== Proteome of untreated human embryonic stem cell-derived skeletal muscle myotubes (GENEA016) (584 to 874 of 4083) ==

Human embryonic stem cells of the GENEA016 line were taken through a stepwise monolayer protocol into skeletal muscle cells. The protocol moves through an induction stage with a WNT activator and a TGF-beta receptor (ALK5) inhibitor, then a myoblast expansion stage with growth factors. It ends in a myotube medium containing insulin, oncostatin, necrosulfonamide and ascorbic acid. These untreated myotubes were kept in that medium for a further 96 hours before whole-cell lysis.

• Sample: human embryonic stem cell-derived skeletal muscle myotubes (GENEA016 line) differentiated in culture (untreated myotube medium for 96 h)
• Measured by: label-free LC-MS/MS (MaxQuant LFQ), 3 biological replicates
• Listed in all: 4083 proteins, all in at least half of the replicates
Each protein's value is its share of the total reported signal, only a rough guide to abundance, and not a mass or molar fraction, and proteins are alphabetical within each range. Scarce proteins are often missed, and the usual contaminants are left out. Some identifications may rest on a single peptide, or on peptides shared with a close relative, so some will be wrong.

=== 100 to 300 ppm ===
symbol	protein_id
ABCE1	P61221
ABCF1	Q8NE71
ACOT7/ACOT7L	O00154
ACSL1/ACSL5	P33121
ACTA2/ACTG2	P62736
ADSL	P30566
AHNAK2	Q8IVF2
AIFM1	O95831
AK2	P54819
AKR1A1	P14550
AKR7A2/AKR7L	O43488
ANKLE2	Q86XL3
AP1G1	O43747
AP2A1	O95782
AP3D1	O14617
API5	Q9BZZ5
APMAP	Q9HDC9
APOBEC2	Q9Y235
ARCN1	P48444
ARPC5L	Q9BPX5
ASAH1	Q13510
ATL3	Q6DD88
ATP5MF	P56134
ATP5MJ	P56378
ATP5MK	Q96IX5
ATP6V1B2/ATP6V1B1	P21281
BAG6	P46379
BLMH	Q13867
BLVRA	P53004
BZW1	Q7L1Q6
CAP2	P40123
CAPN1	P07384
CARS1	P49589
CAVIN1	Q6NZI2
CBR3	O75828
CCAR2	Q8N163
CCDC47	Q96A33
CD109	Q6YHK3
CHD4/CHD5/CHD3	Q14839
CHID1	Q9BWS9
CMPK1	P30085
CNN2	Q99439
COL12A1	Q99715
COL18A1	P39060
COPB1	P53618
COPS2	P61201
COPS5	Q92905
COTL1	Q14019
COX6C	P09669
CSNK2B	P67870
CSPG4	Q6UVK1
CTNNA1	P35221
CTNNB1	P35222
CTNND1	O60716
CTPS1	P17812
CUL2	Q13617
CYRIB	Q9NUQ9
DBI	P07108
DLAT	P10515
DNAJC13	O75165
DNM1L	O00429
DPP3	Q9NY33
DPP4	P27487
DPYSL5	Q9BPU6
DST	Q03001
DSTN	P60981
DUSP3	P51452
DYNLL1	P63167
ECPAS	Q5VYK3
EDIL3	O43854
EFHD2	Q96C19
EFTUD2	Q15029
EHD2	Q9NZN4
EIF2S3/EIF2S3B	P41091
EIF3C/EIF3CL	Q99613
EIF3E	P60228
EIF3I	Q13347
EIF3L	Q9Y262
EIF4B	P23588
EIF4E/EIF4E1B	P06730
EIF4G2	P78344
EMC1	Q8N766
EPB41L3	Q9Y2J2
ERP44	Q9BS26
ESD	P10768
ETF1	P62495
ETFB	P38117
FAH	P16930
FARSB	Q9NSD9
FBN1	P35555
FDFT1	P37268
FH	P07954
FKBP3	Q00688
FLII	Q13045
G3BP1	Q13283
GALK1	P51570
GALNT2/GALNT5	Q10471
GBE1	Q04446
GBF1	Q92538
GET3	O43681
GLG1	Q92896
GLRX3	O76003
GNAI2/GNAO1/GNAT1/…	P04899
GOLGB1	Q14789
GOT1	P17174
GPNMB	Q14956
GPS1	Q13098
GRHPR	Q9UBQ7
GRN	P28799
GSR	P00390
GSTM3/GSTM4	P21266
GYG1	P46976
H1-5	P16401
HECTD1	Q9ULT8
HIBADH	P31937
HMGA2	P52926
HNRNPA3	P51991
HNRNPDL	O14979
HNRNPH3	P31942
HNRNPUL2	Q1KMD3
HS2ST1	Q7LGA3
HSD17B12	Q53GQ0
IARS2	Q9NSE4
IDH3A	P50213
IMMT	Q16891
INF2	Q27J81
ITGA3	P26006
ITGA5	P08648
ITGB1	P05556
ITPR1	Q14643
KHSRP	Q92945
KLC1	Q07866
KYNU	Q16719
LGALS3BP	Q08380
LIMA1	Q9UHB6
LMAN2	Q12907
LONP1	P36776
LTA4H	P09960
MAGED2	Q9UNF1
MAN2B1	O00754
MAP2K2	P36507
MAPK1	P28482
MAPRE1	Q15691
MARS1	P56192
MAT2A/MAT1A	P31153
MDH1	P40925
MMP14/MMP24	P50281
MOGS	Q13724
MT-CO2	P00403
MYBBP1A	Q9BQG0
MYDGF	Q969H8
MYH10	P35580
MYH8	P13535
MYL12A/MYL12B	P19105
MYO1B/MYO1A	O43795
MYO1C	O00159
NAGK	Q9UJ70
NAPA/NAPB	P54920
NCKAP1	Q9Y2A7
NCSTN	Q92542
NDUFAB1	O14561
NDUFS1	P28331
NDUFV1	P49821
NEURL4	Q96JN8
NOMO2/NOMO1/NOMO3	Q5JPE7
NOP58	Q9Y2X3
NRDC	O43847
NUDT21	O43809
NUDT5	Q9UKK9
OCIAD1	Q9NX40
OXSR1	O95747
P3H4	Q92791
PAFAH1B2	P68402
PAFAH1B3	Q15102
PAICS	P22234
PARP1	P09874
PARP4	Q9UKK3
PC	P11498
PCMT1	P22061
PCYOX1	Q9UHG3
PDCD5	O14737
PDHB	P11177
PDIA5	Q14554
PDLIM5	Q96HC4
PDLIM7	Q9NR12
PDXK	O00764
PEPD	P12955
PFAS	O15067
PFKL	P17858
PGRMC1	O00264
PHB1	P35232
PHGDH	O43175
PICALM/SNAP91	Q13492
PITRM1	Q5JRX3
PMPCA	Q10713
POGLUT3	Q7Z4H8
PPA1	Q15181
PPP1R7	Q15435
PPP2CA/PPP2CB	P67775
PRDX2	P32119
PRDX3	P30048
PRDX5	P30044
PREP	P48147
PRKACA/PRKACB/PRKACG	P17612
PRMT5	O14744
PSMA3	P25788
PSMA4	P25789
PSMA5	P28066
PSMB1	P20618
PSMB3	P49720
PSMC1	P62191
PSMC2	P35998
PSMC6	P62333
PSMD10	O75832
PSMD11	O00231
PSMD14	O00487
PSMD5	Q16401
PSMD6	Q15008
PSME2	Q9UL46
PTGES3	Q15185
RAB10	P61026
RAB2A/RAB2B	P61019
RAD23B/RAD23A	P54727
RALA	P11233
RANBP2/RGPD4	P49792
RBM14	Q96PK6
RHOC/RHOB	P08134
RNPEP	Q9H4A4
RO60	P10155
RPL13A/RPL13AP3	P40429
RPL29	P47914
RPL36	Q9Y3U8
RPL38	P63173
RPN2	P04844
RPS12	P25398
RPS24	P62847
RSL1D1	O76021
RTL8C/RTL8B	A6ZKI3
S100A11	P31949
SAR1A	Q9NR31
SARS1	P49591
SCCPDH	Q8NBX0
SEC23A	Q15436
SEPTIN11/SEPTIN6	Q9NVA2
SERPINE2	P07093
SF3B1	O75533
SF3B3	Q15393
SFXN3	Q9BWM7
SH3BGRL3	Q9H299
SLC25A13	Q9UJS0
SLC25A6	P12236
SMPX	Q9UHP9
SNRPA1	P09661
SNRPB2	P08579
SNRPG/SNRPGP15	P62308
SNX3	O60493
SOD1	P00441
SPCS2	Q15005
SRI	P30626
SRP14	P37108
SRP54	P61011
SRSF6/SRSF4	Q13247
SSRP1	Q08945
STMN1	P16949
STT3A	P46977
TAGLN	Q01995
TARS1	P26639
TECR	Q9NZ01
TEP1	Q99973
TGM2	P21980
TMED9	Q9BVK6
TOMM40	O96008
TPP2	P29144
TTC1	Q99614
TUBA4A	P68366
TUFM	P49411
TXNDC17	Q9BRA2
TXNL1	O43396
UBE2N/UBE2NL	P61088
UBE2V1/UBE2V2	Q13404
UBFD1	O14562
UPF1	Q92900
UQCRB	P14927
VAPA	Q9P0L0
VASP	P50552
VPS4B	O75351
VWA5A	O00534
WASHC5	Q12768
WDR43	Q15061
XPNPEP1	Q9NQW7
ZYX	Q15942